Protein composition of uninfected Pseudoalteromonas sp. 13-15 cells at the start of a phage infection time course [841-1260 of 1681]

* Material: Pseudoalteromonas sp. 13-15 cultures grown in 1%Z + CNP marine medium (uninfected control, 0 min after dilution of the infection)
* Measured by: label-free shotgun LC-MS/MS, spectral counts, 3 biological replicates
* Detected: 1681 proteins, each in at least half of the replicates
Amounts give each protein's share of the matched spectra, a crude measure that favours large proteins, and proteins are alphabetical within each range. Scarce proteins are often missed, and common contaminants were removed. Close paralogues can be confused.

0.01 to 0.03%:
* ATS72_00115, chemotaxis protein CheR
* ATS72_00150, flagellar basal body L-ring protein
* ATS72_00235, N-acetylneuraminate synthase
* ATS72_00250, alcohol dehydrogenase
* ATS72_00305, flagellar motor switch protein FliG
* ATS72_00370, flagellar biosynthesis protein FlhA
* ATS72_00435, hypothetical protein
* ATS72_00525, type IV pilus modification protein PilV
* ATS72_00570, 23S rRNA pseudouridine(1911/1915/1917) synthase
* ATS72_00655, anti-anti-sigma factor
* ATS72_00780, AAA family ATPase
* ATS72_00845, ribosomal protein L3 N(5)-glutamine methyltransferase
* ATS72_00900, glutaredoxin, GrxA family
* ATS72_00950, ribosome-binding factor A
* ATS72_00955, tRNA pseudouridine(55) synthase
* ATS72_01100, peptidylprolyl isomerase
* ATS72_01125, hypothetical protein
* ATS72_01150, nucleoside triphosphate hydrolase
* ATS72_01220, redox-regulated ATPase YchF
* ATS72_01250, glutamyl-tRNA reductase
* ATS72_01350, hypothetical protein
* ATS72_01580, PAS domain-containing sensor histidine kinase
* ATS72_01665, DUF305 domain-containing protein
* ATS72_01765, cation transporter
* ATS72_01780, efflux transporter periplasmic adaptor subunit
* ATS72_01800, electron transport complex subunit RsxG
* ATS72_01810, electron transport complex subunit RsxC
* ATS72_01855, excinuclease ABC subunit B
* ATS72_01880, isoprenylcysteine carboxyl methyltransferase
* ATS72_01930, hypothetical protein
* ATS72_02020, ATP-dependent RNA helicase HrpA
* ATS72_02130, fumarate hydratase
* ATS72_02155, hypothetical protein
* ATS72_02185, dihydroorotase
* ATS72_02315, GGDEF domain-containing protein
* ATS72_02330, PrkA family serine protein kinase
* ATS72_02335, superoxide dismutase
* ATS72_02340, monothiol glutaredoxin, Grx4 family
* ATS72_02460, transcription elongation factor GreA
* ATS72_02480, rhombotarget lipoprotein
* ATS72_02610, hypothetical protein
* ATS72_02615, hypothetical protein
* ATS72_02680, molybdenum cofactor biosynthesis protein
* ATS72_02870, TonB-dependent receptor
* ATS72_03030, serine--tRNA ligase
* ATS72_03225, RNA chaperone ProQ
* ATS72_03235, Na+/H+ antiporter NhaC
* ATS72_03240, aminopeptidase N
* ATS72_03415, flavodoxin
* ATS72_03435, replication initiation regulator SeqA
* ATS72_03575, biotin synthase BioB
* ATS72_03770, NAD-dependent malic enzyme
* ATS72_03970, 3-oxoacyl-ACP reductase
* ATS72_03975, 3-hydroxyisobutyrate dehydrogenase
* ATS72_03995, methylmalonate-semialdehyde dehydrogenase (CoA acylating)
* ATS72_04025, 3-methylcrotonyl-CoA carboxylase
* ATS72_04100, RNA helicase
* ATS72_04105, GntR family transcriptional regulator
* ATS72_04120, lipopolysaccharide assembly protein LapB
* ATS72_04150, phosphoserine transaminase
* ATS72_04175, ribonucleotide-diphosphate reductase subunit beta
* ATS72_04250, NADP-dependent 6-phosphogluconate dehydrogenase
* ATS72_04265, sensor histidine kinase
* ATS72_04295, 50S ribosomal protein L35
* ATS72_04340, ABC transporter permease
* ATS72_04350, S-(hydroxymethyl)glutathione dehydrogenase/class III alcohol dehydrogenase
* ATS72_04455, transcriptional regulator
* ATS72_04485, glucokinase
* ATS72_04490, LacI family transcriptional regulator
* ATS72_04575, YciK family oxidoreductase
* ATS72_04600, exodeoxyribonuclease III
* ATS72_04625, phosphate acetyltransferase
* ATS72_04850, sodium-dependent transporter
* ATS72_04925, sensor histidine kinase
* ATS72_04985, LacI family transcriptional regulator
* ATS72_05235, TonB-dependent receptor
* ATS72_05295, phosphate acyltransferase
* ATS72_05300, 50S ribosomal protein L32
* ATS72_05430, DUF3862 domain-containing protein
* ATS72_05460, cbb3-type cytochrome C oxidase subunit 3
* ATS72_05475, copper-translocating P-type ATPase
* ATS72_05630, tol-pal system protein YbgF
* ATS72_05640, Tol-Pal system beta propeller repeat protein TolB
* ATS72_05795, hypothetical protein
* ATS72_05885, dicarboxylate/amino acid:cation symporter
* ATS72_05905, putative porin
* ATS72_05910, helicase
* ATS72_05915, ABC transporter
* ATS72_05955, 2OG-Fe(II) oxygenase
* ATS72_06145, hypothetical protein
* ATS72_06165, peptidyl-prolyl cis-trans isomerase
* ATS72_06190, histone family protein nucleoid-structuring protein H-NS
* ATS72_06325, MFS transporter
* ATS72_06550, methionine gamma-lyase
* ATS72_06565, phage shock protein C
* ATS72_06570, phage shock protein B
* ATS72_06585, ABC transporter substrate-binding protein
* ATS72_06675, cysteine--tRNA ligase
* ATS72_06685, UDP-2,3-diacylglucosamine diphosphatase
* ATS72_06790, phosphoglucosamine mutase
* ATS72_06810, RNA-binding protein
* ATS72_06825, hypothetical protein
* ATS72_06865, potassium transporter Kef
* ATS72_06995, hypothetical protein
* ATS72_07010, hypothetical protein
* ATS72_07025, sodium:proline symporter
* ATS72_07055, c-type cytochrome biogenesis protein CcmF
* ATS72_07105, TyrR family transcriptional regulator
* ATS72_07130, UDP-forming cellulose synthase catalytic subunit
* ATS72_07145, cellulose synthase
* ATS72_07150, MFS transporter
* ATS72_07230, mechanosensitive ion channel protein
* ATS72_07610, iron-sulfur cluster insertion protein ErpA
* ATS72_07680, Mg2+ and Co2+ transporter CorB
* ATS72_07700, phosphodiesterase
* ATS72_07705, general secretion pathway protein GspB
* ATS72_07710, AAA family ATPase
* ATS72_07825, argininosuccinate synthase
* ATS72_07870, ABC transporter
* ATS72_08005, phosphoheptose isomerase
* ATS72_08105, exodeoxyribonuclease VII small subunit
* ATS72_08115, 1-deoxy-D-xylulose-5-phosphate synthase
* ATS72_08175, threonine synthase
* ATS72_08200, recombination-associated protein RdgC
* ATS72_08270, response regulator
* ATS72_08435, LPS export ABC transporter permease LptF
* ATS72_08510, replicative DNA helicase
* ATS72_08565, 2-octaprenyl-6-methoxyphenyl hydroxylase
* ATS72_08765, energy transducer TonB
* ATS72_09020, 1-acyl-sn-glycerol-3-phosphate acyltransferase
* ATS72_09070, hypothetical protein
* ATS72_09090, 16S rRNA (uracil(1498)-N(3))-methyltransferase
* ATS72_09095, glutathione synthase
* ATS72_09250, molecular chaperone DjlA
* ATS72_09445, regulatory signaling modulator protein AmpE
* ATS72_09640, methyltransferase
* ATS72_09730, hypothetical protein
* ATS72_09795, anion permease
* ATS72_09845, cation transporter
* ATS72_09885, 23S rRNA (adenine(2030)-N(6))-methyltransferase RlmJ
* ATS72_09945, nucleoprotein/polynucleotide-associated enzyme
* ATS72_09970, signal peptide prediction
* ATS72_10025, RNA-binding protein Hfq
* ATS72_10035, DNA mismatch repair protein MutL
* ATS72_10165, preprotein translocase subunit SecE
* ATS72_10280, arginine N-succinyltransferase
* ATS72_10360, alpha-galactosidase
* ATS72_10545, aconitate hydratase
* ATS72_10745, dUTP diphosphatase
* ATS72_10760, DNA-dependent helicase II
* ATS72_10800, ATP-dependent RNA helicase RhlB
* ATS72_10890, hydroxymethylbilane synthase
* ATS72_11025, NAD(+) synthetase
* ATS72_11035, GTP cyclohydrolase I FolE
* ATS72_11090, cytochrome C
* ATS72_11140, hypothetical protein
* ATS72_11175, hypothetical protein
* ATS72_11250, hypothetical protein
* ATS72_11425, F0F1 ATP synthase subunit A
* ATS72_11450, tRNA uridine-5-carboxymethylaminomethyl(34) synthesis enzyme MnmG
* ATS72_11465, tRNA uridine-5-carboxymethylaminomethyl(34) synthesis GTPase MnmE
* ATS72_11485, 50S ribosomal protein L34
* ATS72_11490, chromosomal replication initiation protein DnaA
* ATS72_11585, Trk system potassium transport protein TrkA
* ATS72_11625, L-threonylcarbamoyladenylate synthase type 1 TsaC
* ATS72_11690, spermidine synthase
* ATS72_11720, hypothetical protein
* ATS72_11870, hypothetical protein
* ATS72_11885, transglutaminase
* ATS72_11915, GGDEF domain-containing protein
* ATS72_11925, hypothetical protein
* ATS72_11965, hypothetical protein
* ATS72_11970, FMN-binding glutamate synthase family protein
* ATS72_12095, hypothetical protein
* ATS72_12105, sigma D regulator
* ATS72_12220, cytochrome c oxidase subunit II
* ATS72_12275, response regulator
* ATS72_12325, Fe-S biogenesis protein NfuA
* ATS72_12375, DNA-binding response regulator
* ATS72_12380, two-component sensor histidine kinase
* ATS72_12530, multidrug ABC transporter substrate-binding protein
* ATS72_12615, 50S ribosomal protein L30
* ATS72_12735, general secretion pathway protein GspK
* ATS72_12785, disulfide bond formation protein
* ATS72_12890, ribonuclease PH
* ATS72_12985, hypothetical protein
* ATS72_12990, DNA helicase Rep
* ATS72_13025, YihA family ribosome biogenesis GTP-binding protein
* ATS72_13050, hypothetical protein
* ATS72_13110, GGDEF domain-containing protein
* ATS72_13120, ribonuclease E activity regulator RraA
* ATS72_13155, SPOR domain-containing protein
* ATS72_13260, tryptophan--tRNA ligase
* ATS72_13280, transcriptional regulator
* ATS72_13400, iron-sulfur cluster scaffold-like protein
* ATS72_13415, Fe-S protein assembly chaperone HscA
* ATS72_13435, adenylate/guanylate cyclase domain-containing protein
* ATS72_13525, hypothetical protein
* ATS72_13530, hypothetical protein
* ATS72_13560, lipid carrier--UDP-N-acetylgalactosaminyltransferase
* ATS72_13675, peptide ABC transporter permease
* ATS72_13680, methionine ABC transporter ATP-binding protein
* ATS72_13790, elongation factor P
* ATS72_13925, hypothetical protein
* ATS72_13950, magnesium transporter
* ATS72_13970, ribosomal subunit interface protein
* ATS72_13975, RNA polymerase sigma-54 factor
* ATS72_13990, LPS export ABC transporter periplasmic protein LptC
* ATS72_14015, ABC transporter permease
* ATS72_14045, serine protease
* ATS72_14060, cell division protein ZapE
* ATS72_14090, stringent starvation protein A
* ATS72_14115, penicillin-binding protein activator
* ATS72_14145, diguanylate phosphodiesterase
* ATS72_14175, division/cell wall cluster transcriptional repressor MraZ
* ATS72_14390, glycine cleavage system protein H
* ATS72_14620, polysaccharide lyase family 7 protein
* ATS72_14685, beta-D-galactosidase
* ATS72_14695, hypothetical protein
* ATS72_14705, GGDEF domain-containing protein
* ATS72_14735, inosine-5-monophosphate dehydrogenase
* ATS72_14810, polynucleotide adenylyltransferase PcnB
* ATS72_14995, glutaredoxin
* ATS72_15015, DEAD/DEAH box helicase
* ATS72_15110, pyridoxamine 5'-phosphate oxidase
* ATS72_15130, PilZ domain-containing protein
* ATS72_15200, ATP-binding protein
* ATS72_15220, cell division protein FtsB
* ATS72_15295, DNA-binding response regulator
* ATS72_15300, aminobenzoyl-glutamate transporter
* ATS72_15340, protein PelE
* ATS72_15345, protein PelD
* ATS72_15380, mechanosensitive ion channel protein MscS
* ATS72_15410, hypothetical protein
* ATS72_15440, RNA polymerase sigma factor RpoE
* ATS72_15565, efflux transporter periplasmic adaptor subunit
* ATS72_15635, uracil phosphoribosyltransferase
* ATS72_15770, hypothetical protein
* ATS72_15810, DUF1338 domain-containing protein
* ATS72_15815, N-succinylglutamate 5-semialdehyde dehydrogenase
* ATS72_15845, 1,4-alpha-glucan branching protein
* ATS72_15850, 4-alpha-glucanotransferase
* ATS72_16020, SAM-dependent methyltransferase
* ATS72_16035, hypothetical protein
* ATS72_16080, LOG family protein
* ATS72_16095, GGDEF domain-containing protein
* ATS72_16150, bifunctional imidazole glycerol-phosphate dehydratase/histidinol phosphatase
* ATS72_16255, Xaa-Pro dipeptidase
* ATS72_16505, replication protein A
* ATS72_16910, cold-shock protein
* ATS72_16930, phosphopentomutase
* ATS72_17000, hypothetical protein
* ATS72_17080, cell surface protein
* ATS72_17090, alkaline phosphatase family protein
* ATS72_17225, hypothetical protein
* ATS72_17425, 4-hydroxy-3-methylbut-2-en-1-yl diphosphate synthase
* ATS72_17605, mechanosensitive ion channel protein
* ATS72_17620, NADPH:quinone reductase
* ATS72_17635, Ohr subfamily peroxiredoxin
* ATS72_17900, LacI family transcriptional regulator
* ATS72_18105, GntR family transcriptional regulator
* ATS72_18140, peroxiredoxin
* ATS72_18175, activity regulator of membrane protease YbbK
* ATS72_18430, bacterioferritin
* ATS72_18510, Xaa-Pro dipeptidase
* ATS72_18710, peptidylprolyl isomerase
* ATS72_18715, hypothetical protein

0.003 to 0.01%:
* ATS72_00010, prolipoprotein diacylglyceryl transferase
* ATS72_00155, flagellar biosynthesis protein FlgI
* ATS72_00240, hypothetical protein
* ATS72_00350, flagellar biosynthetic protein FliP
* ATS72_00385, RNA polymerase sigma factor FliA
* ATS72_00410, flagellar motor protein
* ATS72_00595, hypothetical protein
* ATS72_00870, glutathione S-transferase
* ATS72_01095, ATP-dependent protease
* ATS72_01110, RDD family protein
* ATS72_01140, magnesium/cobalt efflux protein
* ATS72_01360, chromosome segregation protein SMC
* ATS72_01535, TonB-dependent receptor
* ATS72_01540, TonB-dependent receptor
* ATS72_01575, hypothetical protein
* ATS72_01655, hypothetical protein
* ATS72_01775, hypothetical protein
* ATS72_01805, electron transport complex subunit RsxD
* ATS72_01990, rhodanese domain-containing protein
* ATS72_02135, amino acid dehydrogenase
* ATS72_02285, MFS transporter
* ATS72_02360, ABC transporter ATP-binding protein
* ATS72_02380, glutamate synthase small subunit
* ATS72_02960, cold shock domain protein CspD
* ATS72_03130, DUF4826 domain-containing protein
* ATS72_03295, ABC transporter ATP-binding protein
* ATS72_03445, succinylglutamate desuccinylase
* ATS72_03465, DUF805 domain-containing protein
* ATS72_03555, ABC transporter permease
* ATS72_03725, hypothetical protein
* ATS72_03785, glutathione metabolism protein
* ATS72_03850, transglutaminase
* ATS72_03985, enoyl-CoA hydratase
* ATS72_03990, acyl-CoA dehydrogenase
* ATS72_04005, MerR family transcriptional regulator
* ATS72_04145, 3-phosphoshikimate 1-carboxyvinyltransferase
* ATS72_04520, alpha-amlyase
* ATS72_04615, hypothetical protein
* ATS72_04620, acetate kinase
* ATS72_04825, tryptophan synthase subunit alpha
* ATS72_04840, septation protein IspZ
* ATS72_04885, pheromone autoinducer 2 transporter
* ATS72_05000
* ATS72_05045, hypothetical protein
* ATS72_05260, dTMP kinase
* ATS72_05350, bifunctional isocitrate dehydrogenase kinase/phosphatase
* ATS72_05425, hypothetical protein
* ATS72_05450, cytochrome c oxidase, cbb3-type subunit I
* ATS72_05470, CcoH-like protein
* ATS72_05585, quinolinate synthetase
* ATS72_05880, DNA-binding response regulator
* ATS72_06465, UDP-3-O-(3-hydroxymyristoyl)glucosamine N-acyltransferase
* ATS72_06805, 23S rRNA (uridine(2552)-2'-O)-methyltransferase
* ATS72_07020, damage-inducible protein YebG
* ATS72_07035, ABC transporter
* ATS72_07050, thiol:disulfide interchange protein
* ATS72_07115, cellulose biosynthesis protein BcsE
* ATS72_07220, hypothetical protein
* ATS72_07405, hypothetical protein
* ATS72_07410, hypothetical protein
* ATS72_07455, twin-arginine translocation pathway signal protein
* ATS72_07480, methionine synthase
* ATS72_07580, 23S rRNA (guanine(1835)-N(2))-methyltransferase
* ATS72_07720, hypothetical protein
* ATS72_07770, tRNA 4-thiouridine(8) synthase ThiI
* ATS72_08085, peptidase M20
* ATS72_08515, hypothetical protein
* ATS72_08755, hypothetical protein
* ATS72_08800, hypothetical protein
* ATS72_08860, bifunctional protein-disulfide isomerase/oxidoreductase DsbC
* ATS72_08950, LysR family transcriptional regulator
* ATS72_09125, pyrroline-5-carboxylate reductase
* ATS72_09300, DNA-formamidopyrimidine glycosylase
* ATS72_09355, acylaminoacyl-peptidase
* ATS72_09405, ABC transporter
* ATS72_09525, glycerol-3-phosphate dehydrogenase
* ATS72_09580, ABC transporter permease
* ATS72_09585, cell division ATP-binding protein FtsE
* ATS72_09605, glutamyl-tRNA amidotransferase
* ATS72_09770, tRNA-guanine(34) transglycosylase
* ATS72_09775, tRNA preQ1(34) S-adenosylmethionine ribosyltransferase-isomerase QueA
* ATS72_09825, glycine cleavage system protein R
* ATS72_10425, 3-methyladenine DNA glycosylase
* ATS72_10515, nitrogen regulation protein NR(I)
* ATS72_10690, hemolysin
* ATS72_10915, diaminopimelate decarboxylase
* ATS72_11050, orotate phosphoribosyltransferase
* ATS72_11120, hypothetical protein
* ATS72_11200, carotenoid 1,2-hydratase
* ATS72_11440, cobalamin biosynthesis protein CobQ
* ATS72_11510, glycine--tRNA ligase subunit alpha
* ATS72_11590, 16S rRNA (cytosine(967)-C(5))-methyltransferase
* ATS72_12135, 3-isopropylmalate dehydrogenase
* ATS72_12185, hypothetical protein
* ATS72_12480, hypothetical protein
* ATS72_12680, phosphoenolpyruvate carboxykinase (ATP)
* ATS72_12720, type II secretion system protein GspH
* ATS72_12800, hypothetical protein
* ATS72_12845, tRNA (guanosine(18)-2'-O)-methyltransferase TrmH
* ATS72_12875, DNA-directed RNA polymerase subunit omega
* ATS72_12995, diguanylate cyclase
* ATS72_13035, GTPase-activating protein
* ATS72_13055, metalloprotease PmbA
* ATS72_13090, histidine ammonia-lyase
* ATS72_13095, urocanate hydratase
* ATS72_13390, Fe-S cluster assembly transcriptional regulator IscR
* ATS72_13455, hypothetical protein
* ATS72_13520, hypothetical protein
* ATS72_13540, capsular biosynthesis protein
* ATS72_13550, glycosyltransferase WbuB
* ATS72_13595, CMP-N-acetylneuraminic acid synthetase
* ATS72_13625, hypothetical protein
* ATS72_13715, CDP-glycerol--poly(glycerophosphate) glycerophosphotransferase
* ATS72_13765, UDP-glucose 4-epimerase GalE
* ATS72_13810, heat-shock protein
* ATS72_13850, ribosome biogenesis GTPase RsgA
* ATS72_13895, tRNA dihydrouridine(20/20a) synthase DusA
* ATS72_14030, anti-sigma B factor antagonist
* ATS72_14035, cell division protein BolA
* ATS72_14040, UDP-N-acetylglucosamine 1-carboxyvinyltransferase
* ATS72_14120, 16S rRNA (cytidine(1402)-2'-O)-methyltransferase
* ATS72_14205, phospho-N-acetylmuramoyl-pentapeptide- transferase
* ATS72_14225, UDP-N-acetylmuramate--L-alanine ligase
* ATS72_14290, hypothetical protein
* ATS72_14405, chromosome segregation protein SMC
* ATS72_14720, hybrid sensor histidine kinase/response regulator
* ATS72_14725, hypothetical protein
* ATS72_15235, tRNA pseudouridine(13) synthase TruD
* ATS72_15375, transcriptional regulator
* ATS72_15470, ribonuclease III
* ATS72_15545, aldehyde dehydrogenase
* ATS72_15575, hypothetical protein
* ATS72_15595, hypothetical protein
* ATS72_15860, glycogen debranching enzyme GlgX
* ATS72_15950, hypothetical protein
* ATS72_16070, hypothetical protein
* ATS72_16240, lytic transglycosylase
* ATS72_16245, transcriptional regulator
* ATS72_16775, hypothetical protein
* ATS72_16875, short chain dehydrogenase
* ATS72_16925, uridine kinase
* ATS72_17200, beta-N-acetylhexosaminidase
* ATS72_17560, response regulator
* ATS72_17610, succinylarginine dihydrolase
* ATS72_17975, TonB-dependent receptor
* ATS72_18130, hypothetical protein
* ATS72_18425, bacterioferritin
* ATS72_18545, disulfide bond formation protein DsbA
* ATS72_18650, hypothetical protein
* ATS72_18675, homogentisate 1,2-dioxygenase
* ATS72_18690, S1/P1 Nuclease
* ATS72_18695, hypothetical protein
* gi|136429, Contaminant_TRYP_PIG sp